## Proteins captured by the fluorosulfate macrocycle probe P4:30 from human HEK293 cell lysate, compared with a no-probe control

P4:30 is a solid-phase-synthesised macrocyclic peptide that carries a fluorosulfate electrophile, which can covalently modify nucleophilic side chains such as tyrosine, lysine or serine, and an alkyne handle. HEK293 cell lysate was treated with the probe or with DMSO alone. Labelled proteins were attached to biotin by click chemistry, captured on streptavidin beads and identified by label-free mass spectrometry.

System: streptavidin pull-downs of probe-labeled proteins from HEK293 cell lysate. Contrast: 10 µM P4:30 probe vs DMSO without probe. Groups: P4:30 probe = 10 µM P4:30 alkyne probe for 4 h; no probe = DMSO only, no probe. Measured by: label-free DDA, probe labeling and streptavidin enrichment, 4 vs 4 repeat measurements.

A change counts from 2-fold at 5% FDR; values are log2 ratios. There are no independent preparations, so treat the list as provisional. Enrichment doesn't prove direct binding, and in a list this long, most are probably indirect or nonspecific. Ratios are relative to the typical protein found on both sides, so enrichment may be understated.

Of 974 proteins tested, 164 were enriched.

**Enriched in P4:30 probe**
FUBP1: +3.9, q=0.0001; PNPT1: +3.2, q=9e-05; RAD23B: +3.1, q=0.02; ERP29: +3.0, q=8e-05; PDCD6IP: +3.0, q=1e-05; RRS1: +2.8, q=0.002; PSMB1: +2.7, q=0.01; SMC3: +2.7, q=0.001; ANXA11: +2.7, q=5e-05; FUBP3: +2.7, q=0.001; MTHFD1: +2.7, q=0.003; ARHGDIA: +2.6, q=0.0004; UQCRFS1/UQCRFS1P1: +2.5, q=0.001; ESYT1: +2.5, q=0.003; RARS1: +2.4, q=0.003; CYFIP2/CYFIP1: +2.4, q=0.02; HSPA4: +2.4, q=5e-06; SGTA: +2.4, q=0.001; PLIN3: +2.3, q=0.002; SLC16A1: +2.2, q=0.01; KCTD12: +2.2, q=3e-05; ADSS2: +2.1, q=0.004; PSMD13: +2.1, q=0.0002; HSPD1: +2.1, q=2e-06; RPL38: +2.1, q=0.006.
SORD: +2.1, q=0.04; KHSRP: +2.0, q=1e-05; EIF3B: +2.0, q=0.01; KPNB1: +2.0, q=8e-05; AKR1B1: +2.0, q=0.008; HSPA9: +1.9, q=3e-06; ENO1: +1.9, q=9e-07; EEF1A2: +1.9, q=0.007; AP2B1/AP1B1: +1.9, q=0.0008; VCL: +1.9, q=0.003; VDAC2: +1.9, q=0.004; RANGAP1: +1.9, q=8e-05; MDH1: +1.8, q=0.0001; HYOU1: +1.8, q=0.0001; COPS4: +1.8, q=0.0001; HADHA: +1.8, q=4e-05; SNAP23: +1.8, q=0.002; ANXA6: +1.8, q=2e-06; HSP90AA1: +1.8, q=9e-07; HSPA8: +1.8, q=9e-07; HSPA5: +1.7, q=4e-05; LRPPRC: +1.7, q=9e-06; HSPA1B/HSPA1A: +1.7, q=5e-07; DYNC1LI1: +1.7, q=0.01; IMMT: +1.7, q=0.001.
DCTN2: +1.7, q=0.001; NDUFAF4: +1.7, q=0.03; AIP: +1.7, q=0.001; YWHAE: +1.7, q=2e-05; PSMD1: +1.7, q=0.002; PPP5C: +1.6, q=0.005; ATP1A1/ATP1A3: +1.6, q=0.002; SDHB: +1.6, q=0.0003; DLD: +1.6, q=0.002; MAPRE1: +1.6, q=0.01; CLTA: +1.6, q=0.01; NUDT21: +1.6, q=0.007; LBR: +1.6, q=0.002; SF3A1: +1.6, q=6e-05; STIP1: +1.6, q=3e-05; CLIC4: +1.6, q=0.0005; HSD17B4: +1.6, q=7e-05; CCT3: +1.5, q=9e-05; HNRNPCL1/HNRNPCL2: +1.5, q=5e-06; CUL1: +1.5, q=0.0004; PGK1: +1.5, q=5e-07; YWHAB: +1.5, q=6e-05; PLS3: +1.5, q=1e-06; AMOT: +1.5, q=0.01; CCT8: +1.5, q=3e-05.
PABPC1: +1.5, q=1e-05; XRN2: +1.4, q=0.02; UBA1: +1.4, q=2e-05; EIF4A1: +1.4, q=0.0003; CCT6A: +1.4, q=0.0002; PGM2: +1.4, q=0.02; DPYSL2: +1.4, q=0.002; ACTN1: +1.4, q=0.003; PSMD11: +1.4, q=3e-05; APEX1: +1.4, q=0.0004; GMPS: +1.4, q=0.0009; HK1: +1.4, q=0.02; PSAT1: +1.4, q=0.0002; SF1: +1.3, q=0.01; C1QBP: +1.3, q=2e-05; YARS1: +1.3, q=0.004; MTCH2: +1.3, q=0.0003; IMPDH2: +1.3, q=4e-06; LMNB1: +1.3, q=0.002; FKBP4: +1.3, q=3e-05; EIF3M: +1.3, q=0.004; BLMH: +1.3, q=0.0002; RAP1B/RAP1A: +1.3, q=0.003; AARS1: +1.3, q=0.02; EEF1G: +1.3, q=0.002.
PAK2: +1.3, q=0.001; ANXA5: +1.3, q=9e-06; PAICS: +1.2, q=0.0002; CTPS1: +1.2, q=0.04; SCP2: +1.2, q=0.0006; SLC25A13: +1.2, q=0.04; HNRNPAB: +1.2, q=0.0001; SLC3A2: +1.2, q=0.0002; SRPRB: +1.2, q=0.003; ATP5PD: +1.2, q=0.01; RAB7A: +1.2, q=0.0005; CAND1: +1.2, q=0.0007; IDH1: +1.2, q=0.005; HNRNPD: +1.2, q=0.01; EIF2S3/EIF2S3B: +1.2, q=0.0002; PSMD6: +1.2, q=0.002; HNRNPUL1: +1.2, q=0.02; KPNA2: +1.2, q=0.0002; HSPH1: +1.2, q=0.007; TMPO: +1.2, q=0.01; RPN2: +1.2, q=0.04; CSE1L: +1.2, q=0.002; PRDX2: +1.2, q=4e-05; MCM4: +1.2, q=0.02; UQCRC2: +1.2, q=5e-05.
MSN: +1.1, q=0.005; BOLA2: +1.1, q=5e-05; PSMB6: +1.1, q=0.03; CAP1: +1.1, q=0.04; PPAT: +1.1, q=0.02; HNRNPDL: +1.1, q=0.0001; CAPRIN1: +1.1, q=0.02; SLC25A3: +1.1, q=0.0001; SFXN1: +1.1, q=0.0001; RUVBL2: +1.1, q=0.0001; HADHB: +1.1, q=0.02; EZR: +1.1, q=0.0003; PPIF: +1.1, q=0.002; CBS: +1.1, q=0.005; CCT2: +1.1, q=8e-05; PHB1: +1.1, q=0.0004; NPEPPS: +1.1, q=0.0001; HSP90AB1: +1.1, q=9e-06; DARS1: +1.1, q=0.01; TNPO1: +1.1, q=0.02; GOT2: +1.1, q=0.02; SMC2: +1.1, q=0.02; PDIA6: +1.1, q=0.001; VPS35: +1.1, q=0.02; HNRNPM: +1.1, q=0.005.
HDLBP: +1.0, q=0.0004; ATIC: +1.0, q=0.002; EEF1B2: +1.0, q=0.004; SMC1A: +1.0, q=0.05; COPA: +1.0, q=0.04; PSMC5: +1.0, q=0.02; DCTN1: +1.0, q=0.01; IARS1: +1.0, q=0.01; RRM1: +1.0, q=0.002; BZW1: +1.0, q=0.04.

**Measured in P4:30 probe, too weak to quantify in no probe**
SPTLC2: 4/4 replicates; CRYZ: 4/4 replicates; TXLNA: 4/4 replicates; USP14: 4/4 replicates.

All three FUSE-binding proteins (FUBP1, FUBP3 and KHSRP) are enriched, with FUBP1 the most enriched of the proteins quantified in both conditions. Proteasome and ubiquitin-pathway components (PSMB1, PSMD13, RAD23B, USP14) and chaperones and co-chaperones (HSPA4, HSPH1, STIP1, SGTA) are also prominent. Enrichment over a no-probe control alone does not separate specific binders from proteins labelled non-selectively.